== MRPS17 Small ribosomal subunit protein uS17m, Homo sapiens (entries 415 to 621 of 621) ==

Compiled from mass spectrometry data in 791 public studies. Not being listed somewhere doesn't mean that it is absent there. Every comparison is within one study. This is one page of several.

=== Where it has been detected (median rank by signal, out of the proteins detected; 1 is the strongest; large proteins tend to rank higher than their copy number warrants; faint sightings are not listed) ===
* pericytes (Homo sapiens with Human immunodeficiency virus 1 with Severe acute respiratory syndrome coronavirus 2)  rank 3800 of 6500 (1 study)
* ARPE-19 cells  rank 3900 of 6600 (2 studies, 2600 to 5200)
* luminal progenitor cells  rank 3600 of 5800 (1 study)
* intestinal epithelial cell monolayers  rank 3600 of 5500 (1 study)
* interventricular septum  rank 3600 of 5400 (1 study)
* DKFZ-BT66 cells  rank 3700 of 5700 (1 study)
* Panc-1 cells  rank 3900 of 6600 (5 studies, 1500 to 4200)
* induced neurons  rank 4000 of 6700 (4 studies, 1700 to 4800)
* Huh7 cells (Homo sapiens with SARS coronavirus)  rank 4000 of 6500 (1 study)
* pancreatic islets  rank 4100 of 6900 (1 study)
* A-498 cells  rank 4300 of 7400 (1 study)
* HEL92.1.7 cells  rank 3800 of 5800 (1 study)
* prefrontal cortex  rank 4600 of 8500 (1 study)
* Huh7 cells (Homo sapiens with MERS coronavirus)  rank 4100 of 6900 (1 study)
* liver spheroids  rank 3800 of 5900 (1 study)
* colon cancer cells  rank 3900 of 6100 (1 study)
* OCI-Ly1 cells  rank 4500 of 7900 (1 study)
* breast tumor  rank 4200 of 6700 (1 study)
* HEK293T cells (Homo sapiens with Severe acute respiratory syndrome coronavirus 2)  rank 3700 of 5200 (1 study)
* breast  rank 3900 of 5900 (1 study)
* synovial fibroblasts  rank 3900 of 6000 (1 study)
* esophagus  rank 4000 of 6000 (1 study)
* JeKo-1 cells  rank 3800 of 5500 (1 study)
* pelvis bone marrow  rank 3800 of 5500 (1 study)
* Mono-Mac-6 cells  rank 4000 of 6000 (1 study)
* pancreas  rank 4100 of 6200 (1 study)
* placenta barrier model  rank 4400 of 7000 (1 study)
* LNCaP AI cells  rank 4300 of 6700 (1 study)
* hepatic stellate cells  rank 4200 of 6400 (1 study)
* LPS141 cells  rank 4300 of 6600 (1 study)
* SKM-1 cells  rank 4100 of 6000 (1 study)
* MM6 cells  rank 4100 of 5900 (1 study)
* PL-21 cells  rank 4000 of 5700 (1 study)
* HFFF2 cells (Homo sapiens with Human betaherpesvirus 5)  rank 4400 of 6800 (1 study)
* GP2d cells  rank 4200 of 6200 (1 study)
* TEX cells  rank 4400 of 6800 (1 study)
* cultured breast cell line  rank 4500 of 6900 (1 study)
* sperm  rank 4500 of 6800 (2 studies, 3100 to 5800)
* foreskin fibroblasts  rank 5200 of 9000 (1 study)
* HFFF2 cells  rank 4500 of 6700 (1 study)
* Merkel cell carcinoma xenograft tumor (Homo sapiens with Mus musculus)  rank 5800 of 11000 (1 study)
* colon organoids  rank 4900 of 7500 (1 study)
* hippocampal graft (Homo sapiens with Mus musculus)  rank 5000 of 7600 (1 study)
* SaOS-2 cells  rank 4800 of 7000 (1 study)
* iPSC-derived neural cells  rank 5300 of 8300 (1 study)
* cholangiocytes  rank 5100 of 7500 (1 study)
* iPSC-derived retinal pigment epithelium  rank 5200 of 7600 (1 study)
* Flp-In T-REx 293 cells  rank 5800 of 8300 (1 study)
* head and neck squamous cell carcinoma tumor  rank 6200 of 9200 (1 study)

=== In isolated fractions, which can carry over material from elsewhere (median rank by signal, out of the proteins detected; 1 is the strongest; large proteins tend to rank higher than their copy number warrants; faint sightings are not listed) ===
* K562 cells, mitochondria soluble fraction  rank 120 of 2200 (1 study)
* HEK293T cells, mitochondria  rank 220 of 2800 (3 studies, 150 to 650)
* U2OS cells, mitochondrial membranes  rank 290 of 3600 (1 study)
* HEK293 cells, polysome fractions 9-10  rank 310 of 2900 (1 study)
* mammary epithelial cells, ribosomes  rank 180 of 880 (1 study)
* K562 cells, mitochondria  rank 440 of 3100 (1 study)
* C91/PL cells, virions (Homo sapiens with Human T-lymphotropic virus 1)  rank 400 of 2100 (1 study)
* HEK293F cells, microsomes  rank 530 of 3500 (1 study)
* U2OS cells, mitochondria-enriched membranes  rank 560 of 3900 (1 study)
* HEK293 cells, mitochondria  rank 490 of 2800 (7 studies, 180 to 1800)
* HAP1 cells, mitochondria  rank 530 of 2700 (1 study)
* umbilical vein endothelial cells, mitochondria  rank 630 of 2900 (1 study)
* K562 cells, mitochondria insoluble fraction  rank 610 of 2700 (1 study)
* induced pluripotent stem cells, mitochondria-enriched membranes  rank 710 of 3300 (1 study)
* HEK293 cells, exported nanoparticle-condensate complexes  rank 650 of 2500 (1 study)
* SK-N-AS cells, plasma membrane  rank 930 of 4400 (1 study)
* BLaER1 cells, chromatin  rank 1000 of 4800 (1 study)
* fibroblasts, mitochondria-enriched membranes  rank 870 of 3100 (1 study)
* NGP cells, plasma membrane  rank 1300 of 5500 (1 study)
* neuroblastoma xenograft, plasma membrane  rank 1100 of 4300 (1 study)
* 16HBE14o- cells, microvesicles  rank 1100 of 3800 (1 study)
* LAPC-4 cells, extracellular vesicles  rank 1500 of 5600 (1 study)
* glioblastoma cells, mitochondria-associated membranes  rank 2200 of 7500 (1 study)

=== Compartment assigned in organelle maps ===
* mitochondrion  U2OS cells, Flp-In 293 cells, MRC-5 cells, fibroblasts, HEK293 cells, SGBS adipocytes, iPSC-CMs, A549 cells

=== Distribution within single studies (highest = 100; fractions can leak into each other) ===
* HL-60 cells 100, OCI-AML5 cells 79, ME-1 cells 70, SD-1 cells 69, down to RS4;11 cells 17
* KYSE-270 cells 100, SU.86.86 cells 42, TT cells 19, COR-L24 cells 16
* HepG2 cells 100, PH5CH hepatocytes 86, HuH-6 cells 77, HuH-1 cells 76, down to Huh7 cells 46
* PH5CM-LTb1 cells 100, HepG2 cells 84, PH5CH-LTm cells 82, PH5CH cells 72, down to Huh7 cells 38
* A2780 cells 100, IGROV1 cells 96, JHOC-5 cells 91, OVSAHO cells 90, down to SK-OV-3 cells 19
* fractions of neural stem cells: whole 100, cytosol 91, nucleus 41
* fractions of HEK293T cells: whole 100, microsomes 68, REEP5-positive ER membrane vesicles 47
* fractions of MDA-MB-231 cells: motile vesicles 100, blebbisomes 63, large extracellular vesicles 34, small extracellular vesicles 5

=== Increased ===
* human A1847 ovarian cancer cells; thalidomide-degrader-resistant vs parental: 1.9x (n=4)
* primary B cells isolated from human peripheral blood and cultured; EBV infection (2 days) vs uninfected: 1.4x (n=3)
* primary B cells isolated from human peripheral blood and cultured; EBV infection (4 days) vs uninfected: 2.1x (n=3)
* primary B cells isolated from human peripheral blood and cultured; EBV infection (7 days) vs uninfected: 2.1x (n=3)
* primary B cells isolated from human peripheral blood and cultured; EBV infection (14 days) vs uninfected: 2.1x (n=3)
* primary B cells isolated from human peripheral blood and cultured; EBV infection (28 days) vs uninfected: 1.9x (n=3)
* human bone marrow-derived mesenchymal stromal cells expanded in culture; adipogenic differentiation (14 days) vs undifferentiated: 1.5x (n=5)
* surgically resected breast tissue from patients with triple-negative breast cancer; triple-negative breast tumor vs matched adjacent non-tumor tissue: 1.7x (n=9)
* primary human intrahepatic cholangiocytes grown in culture; 1 µM Compound X (18 h) vs DMSO vehicle: 1.5x (n=3)
* primary human intrahepatic cholangiocytes grown in culture; 3 µM Compound X (18 h) vs DMSO vehicle: 1.8x (n=3)
* adipocytes differentiated in culture from stromal vascular fraction cells of human subcutaneous adipose tissue; rosiglitazone vs solvent control: 5.6x (n=7)
* human HEK293 cells; MFN2-FLAG re-expression vs MFN2 knockout: 1.5x (n=5)
* human HEK293T cells; dTAGV-1 (10 µM, 24 h) vs DMSO in parental cells: 1.6x (n=3)
* human HL-60 acute myeloid leukemia cells; venetoclax-azacitidine resistant subline vs parental: 2x (n=4)
* human induced pluripotent stem cells 201B7 vs human dermal fibroblasts HDF1388 in culture; iPSC 201B7 vs parental dermal fibroblasts: 2.2x (n=3)
* human KOLF2.1J iPSCs differentiated into neurons in culture; day 10 of neuronal differentiation vs undifferentiated iPSCs: 1.6x (n=5)
* human KOLF2.1J iPSCs differentiated into neurons in culture; day 14 of neuronal differentiation vs undifferentiated iPSCs: 1.8x (n=5)
* liver tissue from patients with hepatocellular carcinoma; hepatocellular carcinoma tumor vs adjacent non-tumor tissue: 2x (n=124)
* immune cell-depleted cell pellets (tumor, hepatocyte and stromal cells) from liver tissue of patients with hepatocellular carcinoma; hepatocellular carcinoma tumor vs adjacent non-tumorous liver: 2x (n=29)
* human MM.1S multiple myeloma cells; E14 (1 µM, 18 h) vs DMSO: 1.7x (n=4)
* primary human myotubes differentiated in culture from skeletal muscle myoblasts in serum-free medium; day 10 vs day 1 of differentiation, with IGF1: 1.7x (n=4)
* vastus lateralis skeletal muscle of adult men; long-term endurance training vs untrained, in men: 1.3x (n=9)
* patient-derived SU-DIPGXIII diffuse midline glioma cells; FB23-2 (8 µM, 24 h) vs DMSO: 1.7x (n=3)
* human SW620 colorectal adenocarcinoma cells vs human SW480 colorectal adenocarcinoma cells; SW620 vs SW480 cells: 1.3x (n=3)
* PMA-differentiated human THP-1 macrophages; MVA infection (12 h) vs mock-infected (12 h): 1.4x (n=2)
* PMA-differentiated human THP-1 macrophages; MVA infection with cytosine arabinoside (12 h) vs mock-infected (12 h): 1.4x (n=2)
* human U251 glioblastoma cells under continuous temozolomide treatment; temozolomide for 6 days vs untreated: 1.7x (n=5)
* human U937 promonocytic cells; DON vs untreated: 1.3x (n=3)
* human U937 promonocytic cells; DON plus prostratin vs untreated: 1.4x (n=3)

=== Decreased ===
* differentiated polarized monolayers of human ARPE-19 cells; LPS (24 h) vs untreated: 1.3x (n=3)
* human ASC/TERT1 adipose-derived mesenchymal stem cells carrying an empty vector; osteogenic induction for 14 days vs growth medium (day 0), mock control cells: 1.9x (n=3)
* cultured human cancer cells; IMT1 (96 h) vs untreated: 1.8x (n=5)
* engineered cardiac microtissues from human embryonic stem cell-derived cardiomyocytes and fibroblasts; hESC-macrophage engraftment vs no macrophages, day 3: 1.8x (n=7)
* human cerebral organoids derived from stem cells; day 25 vs day 0 of differentiation: 1.5x (n=4)
* human cerebral organoids derived from stem cells; day 43 vs day 0 of differentiation: 1.8x (n=4)
* human cerebral organoids derived from stem cells; day 70 vs day 0 of differentiation: 2x (n=4)
* human cerebral organoids derived from stem cells; day 120 vs day 0 of differentiation: 2x (n=4)
* 10-week cortical organoids differentiated from human induced pluripotent stem cells vs human induced pluripotent stem cells (UCLiOO017-A-1 line); cortical organoids (IDMA medium) vs undifferentiated iPSCs: 2.1x (n=3)
* human neural stem cells differentiated in culture for 14 days vs human neural stem cells in culture; 14 days of differentiation (PBS) vs undifferentiated: 1.6x (n=3)
* human DU145 prostate cancer cells; GC7 vs untreated: 5.7x (n=3)
* embryoid bodies differentiated from human H9 embryonic stem cells vs human H9 embryonic stem cells; embryoid body differentiation vs undifferentiated stem cells: 1.3x (n=3)
* embryoid bodies differentiated from human HS980 embryonic stem cells vs human HS980 embryonic stem cells; embryoid body differentiation vs undifferentiated stem cells: 1.4x (n=3)
* human HCT116 colorectal cancer cells; CSC-enriched spheroids in serum-free 3D culture vs adherent parental cells in serum-containing medium: 3.5x (n=3)
* human HEK293 cells; MRPS31 knockout vs wild type: 1.8x (n=4)
* mitochondria isolated from human HEK293 cells; GTPBP8 knockout vs wild type: 1.7x (n=3)
* human HEK293 cells; MFN2 knockout vs wild type: 1.7x (n=5)
* human HEK293 cells; COX6B1 knockout vs wild type: 2.6x (n=3)
* human HEK293 cells; ATP5F1B knockout vs wild type: 2.1x (n=3)
* human hTERT RPE-1 retinal pigment epithelial cells; ionizing radiation-induced senescence vs proliferating cells: 1.5x (n=4)
* H9 human embryonic stem cells differentiating into induced neurons by NGN2 induction; day 8 vs day 0 of neuronal differentiation: 1.4x (n=2)
* H9 human embryonic stem cells differentiating into induced neurons by NGN2 induction; day 10 vs day 0 of neuronal differentiation: 1.3x (n=2)
* H9 human embryonic stem cells differentiating into induced neurons by NGN2 induction; day 12 vs day 0 of neuronal differentiation: 1.5x (n=2)
* human iPSC-derived cardiomyocytes; day 60 vs day 5 of maturation, cTnC D65A mutant: 11x (n=3)
* human jejunal enteroids derived from adult stem cells; basal-out suspension culture vs Matrigel culture, both in differentiation medium for 6 days: 1.6x (n=4)
* human jejunal enteroids derived from adult stem cells; apical-out suspension culture vs Matrigel culture, both in differentiation medium for 6 days: 2.5x (n=4)
* lysosomes isolated by Lyso-IP from human K562 CRISPRi cells (total lysosomal extract); MYLIP knockdown vs non-targeting control: 1.4x (n=3)
* left ventricular myocardial tissue of human adults; aortic valve stenosis vs mitral valve regurgitation: 1.5x (n=17)
* human LNCaP prostate cancer cells grown as 3D organoids in matrix; apalutamide-resistant vs parental: quantified only in Parental 3D (n=4)
* human LUHMES cells differentiated towards neurons in culture; day 15 of differentiation vs day 0, wild type: 1.6x (n=3)
* human MCF10A cells; TGF-β1 (10 days) vs untreated: 1.4x (n=2)
* human MCF-7 breast cancer cells; 3T3-L1A-derived extracellular vesicles (2 µg/ml, 48 h) vs untreated: 1.6x (n=9)
* human MDA-MB-231 triple-negative breast cancer cells; TR-57 (150 nM, 48 h) vs DMSO vehicle: 6.6x (n=11)
* human MO3.13 oligodendroglial cell line; PMA (96 h) vs untreated: 1.6x (n=3)
* human RPE1 cells arrested in G1 with palbociclib; palbociclib alone (enlarged) vs palbociclib plus Torin1 for 6 days: 1.4x (n=3)
* tissue-engineered human veins; reconditioning with whole blood vs decellularized: 1.8x (n=15)

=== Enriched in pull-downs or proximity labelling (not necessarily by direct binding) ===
* anti-His pull-downs from human A549 lung carcinoma cells transfected with GFP-His-tagged constructs; NCAP-GFP-His pull-down vs GFP-His alone, both after 100 µM arsenite for 1 h: 5.5x (n=3)
* GFP pull-downs from chromatin-enriched fractions of human cells; GFP-ELOF1 pull-down vs GFP alone, untreated: 6.8x (n=4)
* GFP pull-downs from chromatin-enriched fractions of human cells; mutant GFP-ELOF1 pull-down vs GFP alone, untreated: 8.5x (n=4)
* RNA pull-downs from nuclear extract of human cultured cells; modified AMANZI A RNA pull-down vs sense control RNA pull-down: quantified only in AMANZI A modified (n=3)
* RNA pull-downs from nuclear extract of human cultured cells; unmodified AMANZI A RNA pull-down vs sense control RNA pull-down: quantified only in AMANZI A unmodified (n=3)
* Sid-bait resin pull-downs from human cultured cells; Sid bait pull-down vs resin without bait, untreated cells: quantified only in untreated, Sid (n=3)
* Sid-bait resin pull-downs from human cultured cells; Sid bait pull-down vs resin without bait, monensin-treated cells: quantified only in monensin, Sid (n=3)
* streptavidin pull-downs of biotinylated proteins from human cells with doxycycline-inducible TurboID fusions; RAF1-TurboID vs GFP-TurboID, both serum starved for 20 h: 2.5x (n=3)
* streptavidin pull-downs of biotinylated proteins from human cells with doxycycline-inducible TurboID fusions; RAF1 K375M-TurboID vs GFP-TurboID, both in full medium: 2.4x (n=3)
* streptavidin pull-downs of biotinylated proteins from human cells with doxycycline-inducible TurboID fusions; RAF1 K375M-TurboID vs GFP-TurboID, both serum starved for 20 h: 3.6x (n=3)
* streptavidin pull-downs of biotinylated proteins from human cells with doxycycline-inducible TurboID fusions; RAF1 K375M-TurboID vs GFP-TurboID, both amino acid starved for 30 min: 2.2x (n=3)
* streptavidin pull-downs from human cells expressing miniTurbo-OPTN-GFP; biotin labeling vs no biotin, both after bafilomycin A1 pretreatment: 8.3x (n=4)
* anti-FLAG pull-downs from human cultured cells; FLAG-DICER pull-down vs empty vector pull-down, both with control siRNA: quantified only in DICER siCTRL (n=3)
* anti-EED pull-downs from human fibroblasts vs anti-IgG pull-downs from human fibroblasts; EED pull-down vs IgG control, cycling cells: quantified only in Cycling EED (n=3)
* anti-EZH1 pull-downs from human fibroblasts vs anti-IgG pull-downs from human fibroblasts; EZH1 pull-down vs IgG control, cycling cells: quantified only in Cycling EZH1 (n=3)
* anti-RING1B pull-downs from human fibroblasts vs anti-IgG pull-downs from human fibroblasts; RING1B pull-down vs IgG control, quiescent cells: quantified only in Quiescent RING1B (n=3)
* tagged-bait pull-downs from human Flp-In T-REx 293 cells; ADAR1 p110 wild-type bait vs GFP control bait, no interferon: quantified only in p110 WT untreated (n=3)
* tagged-bait pull-downs from human Flp-In T-REx 293 cells; ADAR1 p150 wild-type bait vs GFP control bait, no interferon: quantified only in p150 WT untreated (n=2)
* tagged-bait pull-downs from human Flp-In T-REx 293 cells; ADAR1 p110 wild-type bait vs GFP control bait, interferon treated: quantified only in p110 WT IFN (n=3)
* tagged-bait pull-downs from human Flp-In T-REx 293 cells; ADAR1 p150 wild-type bait vs GFP control bait, interferon treated: quantified only in p150 WT IFN (n=3)
* streptavidin pull-downs from human HCT116 cells; ZC3H4-TurboID pull-down vs wild-type control pull-down: 6.4x (n=5)
* anti-GFP pull-downs from human HCT116 cells; RPS3A-GFP pull-down vs untagged control: 2.5x (n=3)
* biotinylated RNA oligonucleotide pull-downs from nuclear extract of human HEK293 cells; PTBP1 decoy oligonucleotide pull-down vs scrambled oligonucleotide pull-down: 5.8x (n=3)
* Strep-tag pull-downs from human HEK293 cells; One-STrEP-LGP2 pull-down vs One-STrEP-Cherry pull-down: quantified only in LGP2 bait (n=3)
* anti-FLAG pull-downs from human Flp-In T-REx HEK-293 cells expressing BirA-FLAG-GATAD1; wild-type GATAD1 pull-down vs non-induced control: 2.2x (n=3)
* GFP-Trap pull-downs from nuclear-enriched extracts of human HEK293 Flp-In T-REx cells; eGFP-FAN1 pull-down vs parental cells without GFP-FAN1: quantified only in eGFP-FAN1 bait (n=4)
* pull-downs with recombinant AMP-Rlig1 from lysates of human HEK293 Rlig1-knockout cells vs pull-downs with beads alone from lysates of human HEK293 Rlig1-knockout cells; AMP-Rlig1 pull-down vs bead control, menadione-treated cells: 5.9x (n=3)
* pull-downs with recombinant K57A-Rlig1 from lysates of human HEK293 Rlig1-knockout cells vs pull-downs with beads alone from lysates of human HEK293 Rlig1-knockout cells; K57A-Rlig1 pull-down vs bead control, menadione-treated cells: 4.4x (n=3)
* anti-GFP co-IPs from human HEK293T cells expressing eGFP-tagged proteins; wild-type eGFP-FUS co-IP vs FLAG-eGFP control co-IP: quantified only in WT FUS (n=3)
* anti-GFP co-IPs from human HEK293T cells expressing eGFP-tagged proteins; P525L eGFP-FUS co-IP vs FLAG-eGFP control co-IP: quantified only in P525L FUS (n=3)
* Strep-Tactin pull-downs from human HEK293T cell lysate; H1.2 pull-down vs empty beads: 22x (n=3)
* anti-GFP pull-downs from human HEK293T cells transiently expressing GFP-fusion proteins; GFP-TRIB3 pull-down vs GFP alone: 7x (n=3)
* Strep/FLAG-tag pull-downs from human HEK293T cells; LCA5 pull-down vs RAF1 control pull-down, in Cas9 control cells: 2.2x (n=4)
* Strep/FLAG-tag pull-downs from human HEK293T cells; LCA5 pull-down vs RAF1 control pull-down, in TTC30B knockout cells: 2.5x (n=4)
* Strep/FLAG-tag pull-downs from human HEK293T cells; LCA5 pull-down vs RAF1 control pull-down, in TTC30A/B double knockout cells: 3.7x (n=4)
* anti-HA pull-downs from human HEK293T cells; full-length HA-NS1 (PR8, S103/I106, G184) pull-down vs untransfected control: 2.6x (n=4)
* anti-FLAG pull-downs from human HEK293T cells transfected with N-terminal Strep-Flag-tagged constructs; CEP70 CC1-2 fragment pull-down vs RAF1 control pull-down: 2.8x (n=6)
* anti-FLAG pull-downs from human HEK293T cells expressing dCas9 and a CXCR4-targeting gRNA; MCP-BEL1-VP16x2 pull-down vs unfused MCP pull-down: 3.8x (n=4)
* anti-FLAG pull-downs from human HEK293T cells expressing dCas9 and a CXCR4-targeting gRNA; MCP-VP16x2-BEL1 pull-down vs unfused MCP pull-down: 2.7x (n=4)
* native mononucleosome chromatin immunoprecipitates from human HEK293T cells; VPS72 antibody IP vs GFP antibody IP: quantified only in VPS72 IP (n=2)
* anti-FLAG pull-downs from human HEK293T cells; Flag-YTHDC1 pull-down vs empty vector pull-down: 3.5x (n=3)
* anti-GFP pull-downs from human HEK293T cells transfected with GFP constructs; BBS4-GFP pull-down vs GFP alone: 2.5x (n=4)
* anti-GFP pull-downs from human HEK293T cells transfected with GFP constructs; BBS6-GFP pull-down vs GFP alone: 2.4x (n=4)
* anti-FLAG pull-downs from human HKE3 cells; FLAG-AXL pull-down vs empty vector pull-down: 2.6x (n=6)
* anti-His magnetic bead pull-downs from lysates of human Huh7 cells; His-VHHp62 pull-down vs beads without VHHp62: 3.5x (n=3)
* anti-HA pull-downs from human Huh7.5 hepatoma cells; HA-tagged IGF2BP2 pull-down vs empty-vector control pull-down, mock-infected: quantified only in IGF2BP2 mock (n=5)
* anti-HA pull-downs from human Huh7.5 hepatoma cells; HA-tagged IGF2BP2 pull-down vs empty-vector control pull-down, Zika virus-infected: quantified only in IGF2BP2 ZIKV (n=5)
* anti-FLAG pull-downs from nuclear extract of human induced pluripotent stem cells; MBD3-3xFLAG pull-down vs untagged control pull-down: quantified only in MBD3-FLAG (n=3)
* anti-HSP27 immunoprecipitations from human LNCaP prostate cancer cells; HSP27 immunoprecipitation vs beads-only control: quantified only in HSP27 IP (n=3)
* anti-V5 pull-downs from human OVCAR5 ovarian cancer cells; V5-CT45 pull-down vs V5 alone: quantified only in OVCAR5 V5-CT45 (n=3)

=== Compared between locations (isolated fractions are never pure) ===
* Homo sapiens; foreskin fibroblasts vs H9 embryonic stem cells: 1.4x lower (n=3)
* Homo sapiens HEK293F cells; nuclear fraction vs cytoplasmic fraction: 1.7x higher (n=4)
* human HEK293T cells expressing cleavable epitope-tagged REEP5; microsomes vs cell lysate: 1.5x lower (n=3)
* Homo sapiens; Huh-7 Lunet hepatoma cells vs HEK293 cells: quantified only in HEK293 (n=4)
* extracellular vesicles from human MDA-MB-231 breast cancer cells; MoVes vs small EVs: 19x higher (n=3)
* human neural stem cells; nucleus vs whole cell input: 2.5x lower (n=4)
* human neural stem cells; nucleus vs cytosol: 2.2x lower (n=4)
* Homo sapiens; ductal organoids vs exocrine tissue: 3x higher (n=2)
* Homo sapiens; SCC-25 cells vs HSC-6 cells: 1.5x lower (n=3)
* Homo sapiens trophectoderm stem cells; extruded nanovesicles vs whole cell lysate: quantified only in Extruded NVs (n=5)

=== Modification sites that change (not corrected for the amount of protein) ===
* S128 phosphorylation (Q9Y2R5): human OVCAR5 ovarian cancer cells; cisplatin for 24 h vs untreated, V5-CT45 cells: 1.6x lower (n=4)